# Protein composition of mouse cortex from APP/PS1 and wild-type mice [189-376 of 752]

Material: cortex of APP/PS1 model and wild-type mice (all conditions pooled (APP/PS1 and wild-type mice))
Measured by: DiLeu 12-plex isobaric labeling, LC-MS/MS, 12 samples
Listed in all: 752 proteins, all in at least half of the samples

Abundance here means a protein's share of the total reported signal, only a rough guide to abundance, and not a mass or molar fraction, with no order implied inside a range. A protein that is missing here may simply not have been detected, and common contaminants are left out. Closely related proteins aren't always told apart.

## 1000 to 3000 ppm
symbol	description
Ap2m1	AP-2 complex subunit mu
Arpc3	Actin-related protein 2/3 complex subunit 3
Atp6v1e1	V-type proton ATPase subunit E 1
Cap2	Adenylyl cyclase-associated protein 2
Cend1	Cell cycle exit and neuronal differentiation protein 1
Clasp2	CLIP-associating protein 2
Cs	Citrate synthase, mitochondrial
Ddx39b	Spliceosome RNA helicase Ddx39b
Dgkb	Diacylglycerol kinase beta
Eno2	Gamma-enolase
Ezr	Ezrin
Fkbp4	Peptidyl-prolyl cis-trans isomerase FKBP4
Gpm6b	Neuronal membrane glycoprotein M6-b
Gprin1	G protein-regulated inducer of neurite outgrowth 1
Gstm5	Glutathione S-transferase Mu 5
H3-3a	Histone H3.3
Hspa5	Endoplasmic reticulum chaperone BiP
Lrp1	Prolow-density lipoprotein receptor-related protein 1
Myo5a	Unconventional myosin-Va
Ndufa12	NADH dehydrogenase [ubiquinone] 1 alpha subcomplex subunit 12
Ndufv2	NADH dehydrogenase [ubiquinone] flavoprotein 2, mitochondrial
Nebl	LIM zinc-binding domain-containing Nebulette
Nrgn	Neurogranin
Opa1	Dynamin-like GTPase OPA1, mitochondrial
Pabpc1	Polyadenylate-binding protein 1
Pclo	Protein piccolo
Pdha1	Pyruvate dehydrogenase E1 component subunit alpha, somatic form, mitochondrial
Pebp1	Phosphatidylethanolamine-binding protein 1
Ppm1a	Protein phosphatase 1A
Ppp1r9b	Neurabin-2
Ppp3r1	Calcineurin subunit B type 1
Prdx5	Peroxiredoxin-5, mitochondrial
Prkacb	cAMP-dependent protein kinase catalytic subunit beta
Prkar1a	cAMP-dependent protein kinase type I-alpha regulatory subunit
Prkar2a	cAMP-dependent protein kinase type II-alpha regulatory subunit
Prrt2	Proline-rich transmembrane protein 2
Ptms	Parathymosin
Pura	Transcriptional activator protein Pur-alpha
Scrn1	Secernin-1
Slc3a2	Amino acid transporter heavy chain SLC3A2
Snap25	Synaptosomal-associated protein 25
Synj1	Synaptojanin-1
Thop1	Thimet oligopeptidase
Thy1	Thy-1 membrane glycoprotein
Tuba4a	Tubulin alpha-4A chain
Txnl1	Thioredoxin-like protein 1
Uba1	Ubiquitin-like modifier-activating enzyme 1
Uba52	Ubiquitin-ribosomal protein eL40 fusion protein
Vcp	Transitional endoplasmic reticulum ATPase
Wdr1	WD repeat-containing protein 1

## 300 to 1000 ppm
gene	name
Acly	ATP-citrate synthase
Acsl6	Long-chain-fatty-acid--CoA ligase 6
Actg2	Actin, gamma-enteric smooth muscle
Actn4	Alpha-actinin-4
Actr3	Actin-related protein 3
Akap5	A-kinase anchor protein 5
Akr1a1	Aldo-keto reductase family 1 member A1
Akr7a2	Aflatoxin B1 aldehyde reductase member 2
Alcam	CD166 antigen
Aldh1b1	Aldehyde dehydrogenase X, mitochondrial
Aldh6a1	Methylmalonate-semialdehyde/malonate-semialdehyde dehydrogenase [acylating], mitochondrial
Anks1b	Ankyrin repeat and sterile alpha motif domain-containing protein 1B
Ap2a2	AP-2 complex subunit alpha-2
Arf3	ADP-ribosylation factor 3
Arhgdia	Rho GDP-dissociation inhibitor 1
Atp2a2	Sarcoplasmic/endoplasmic reticulum calcium ATPase 2
Atp2b1	Plasma membrane calcium-transporting ATPase 1
Atp2b4	Plasma membrane calcium-transporting ATPase 4
Atp5f1d	ATP synthase F(1) complex subunit delta, mitochondrial
Atp5pf	ATP synthase peripheral stalk subunit F6, mitochondrial
Atp6v0d1	V-type proton ATPase subunit d 1
Atp8a1	Phospholipid-transporting ATPase IA
Baiap2	BAR/IMD domain-containing adapter protein 2
Bcan	Brevican core protein
Cacybp	Calcyclin-binding protein
Cadps	Calcium-dependent secretion activator 1
Caskin1	Caskin-1
Cct2	T-complex protein 1 subunit beta
Cct3	T-complex protein 1 subunit gamma
Cd81	CD81 antigen
Cdh2	Cadherin-2
Cfl2	Cofilin-2
Cisd1	CDGSH iron-sulfur domain-containing protein 1
Clta	Clathrin light chain A
Cndp2	Cytosolic non-specific dipeptidase
Cox5a	Cytochrome c oxidase subunit 5A, mitochondrial
Cplx1	Complexin-1
Cplx2	Complexin-2
Ctnnb1	Catenin beta-1
Ctnnd2	Catenin delta-2
Ctsb	Cathepsin B
Cycs	Cytochrome c, somatic
Dbi	Acyl-CoA-binding protein
Dbn1	Drebrin
Dctn4	Dynactin subunit 4
Dlg4	Disks large homolog 4
Dlst	Dihydrolipoyllysine-residue succinyltransferase component of 2-oxoglutarate dehydrogenase complex, mitochondrial
Dnajc5	DnaJ homolog subfamily C member 5
Eef1a2	Elongation factor 1-alpha 2
Efhd2	EF-hand domain-containing protein D2
Fasn	Fatty acid synthase
Fscn1	Fascin
Gda	Guanine deaminase
Gdap1l1	Ganglioside-induced differentiation-associated protein 1-like 1
Gfap	Glial fibrillary acidic protein
Gmps	GMP synthase [glutamine-hydrolyzing]
Gng3	Guanine nucleotide-binding protein G(I)/G(S)/G(O) subunit gamma-3
Gpd1l	Glycerol-3-phosphate dehydrogenase 1-like protein
Gstm1	Glutathione S-transferase Mu 1
H2bc3	Histone H2B type 1-B
Hbb-b1	Hemoglobin subunit beta-1
Hk1	Hexokinase-1
Hmga1	High mobility group protein HMG-I/HMG-Y
Hnrnpl	Heterogeneous nuclear ribonucleoprotein L
Hnrnpu	Heterogeneous nuclear ribonucleoprotein U
Hpca	Neuron-specific calcium-binding protein hippocalcin
Hspa12a	Heat shock 70 kDa protein 12A
Hspa9	Stress-70 protein, mitochondrial
Hsph1	Heat shock protein 105 kDa
Hyou1	Hypoxia up-regulated protein 1
Impact	Protein IMPACT
Kif21a	Kinesin-like protein KIF21A
Lancl2	LanC-like protein 2
Lasp1	LIM and SH3 domain protein 1
Ldha	L-lactate dehydrogenase A chain
Maob	Amine oxidase [flavin-containing] B
Matr3	Matrin-3
Mff	Mitochondrial fission factor
Mlc1	Membrane protein MLC1
Mtpn	Myotrophin
Myl6	Myosin light polypeptide 6
Nt5dc3	5'-nucleotidase domain-containing protein 3
Ogdh	2-oxoglutarate dehydrogenase complex component E1
Otub1	Ubiquitin thioesterase OTUB1
Oxr1	Oxidation resistance protein 1
Pdia3	Protein disulfide-isomerase A3
Pdxk	Pyridoxal kinase
Pfkp	ATP-dependent 6-phosphofructokinase, platelet type
Pfn1	Profilin-1
Pgbd5	PiggyBac transposable element-derived protein 5
Pgm1	Phosphoglucomutase-1
Pgp	Glycerol-3-phosphate phosphatase
Phyhipl	Phytanoyl-CoA hydroxylase-interacting protein-like
Pi4ka	Phosphatidylinositol 4-kinase alpha
Ppme1	Protein phosphatase methylesterase 1
Ppp1r1b	Protein phosphatase 1 regulatory subunit 1B
Ppp1r7	Protein phosphatase 1 regulatory subunit 7
Ppp3ca	Protein phosphatase 3 catalytic subunit alpha
Ppp5c	Serine/threonine-protein phosphatase 5
Prdx6	Peroxiredoxin-6
Prkce	Protein kinase C epsilon type
Prnp	Major prion protein
Psat1	Phosphoserine aminotransferase
Psmb1	Proteasome subunit beta type-1
Psmb2	Proteasome subunit beta type-2
Psmb5	Proteasome subunit beta type-5
Psmb6	Proteasome subunit beta type-6
Psmd12	26S proteasome non-ATPase regulatory subunit 12
Pygb	Glycogen phosphorylase, brain form
Q8C3W1	Uncharacterized protein C1orf198 homolog
Rab10	Ras-related protein Rab-10
Rab5a	Ras-related protein Rab-5A
Rph3a	Rabphilin-3A
Rpl12	Large ribosomal subunit protein uL11
Rpl17	Large ribosomal subunit protein uL22
Rtn3	Reticulon-3
Scrn3	Secernin-3
Sdha	Succinate dehydrogenase [ubiquinone] flavoprotein subunit, mitochondrial
Septin11	Septin-11
Septin3	Neuronal-specific septin-3
Septin5	Septin-5
Septin7	Septin-7
Sfxn3	Sideroflexin-3
Slc1a3	Excitatory amino acid transporter 1
Slc1a4	Neutral amino acid transporter A
Slc25a4	ADP/ATP translocase 1
Snap91	Clathrin coat assembly protein AP180
Srcin1	SRC kinase signaling inhibitor 1
Stx1a	Syntaxin-1A
Tmod2	Tropomodulin-2
Tnr	Tenascin-R
Tst	Thiosulfate sulfurtransferase
Tubb4a	Tubulin beta-4A chain
Tubb4b	Tubulin beta-4B chain
Uqcrc1	Cytochrome b-c1 complex subunit 1, mitochondrial
Vps35	Vacuolar protein sorting-associated protein 35
Wdr7	WD repeat-containing protein 7
Zfr	Zinc finger RNA-binding protein